Chlamydomonas reinhardtii lhcb5 Chlorophyll a-b binding protein, chloroplastic

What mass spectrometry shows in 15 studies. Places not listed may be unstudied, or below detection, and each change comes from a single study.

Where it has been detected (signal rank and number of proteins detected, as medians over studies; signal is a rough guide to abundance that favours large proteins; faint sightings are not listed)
  cultured cells — #19 of 1900 (11 studies, middle half 16 to 40)

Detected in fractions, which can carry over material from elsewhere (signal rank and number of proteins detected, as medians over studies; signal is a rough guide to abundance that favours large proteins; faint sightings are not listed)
  cultured cells, thylakoids — #13 of 2200 (1 study)
  chloroplasts, thylakoid membranes — #6 of 380 (1 study)
  cultured cells, thylakoid membranes — #15 of 1300 (1 study)
  cultured cells, membranes — #60 of 1800 (1 study)
  thylakoids, BN-PAGE gel region — #110 of 820 (1 study)

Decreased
  high light for 24 h vs normal light [Chlamydomonas reinhardtii cells grown photoautotrophically in TP medium (strains CC-124, CC-125 and CC-4375 IFT46::YFP)]: 1.6-fold (n=12)

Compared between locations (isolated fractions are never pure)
  low-density membrane vs thylakoid membrane [chloroplast membrane fractions from Chlamydomonas reinhardtii cells]: 150-fold lower (n=2)

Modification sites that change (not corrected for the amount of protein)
  S63 phosphorylation (Cre16.g673650.t1.1): high light for 24 h vs normal light [Chlamydomonas reinhardtii cells grown photoautotrophically in TP medium (strains CC-124, CC-125 and CC-4375 IFT46::YFP)]: 2.6-fold lower (n=12)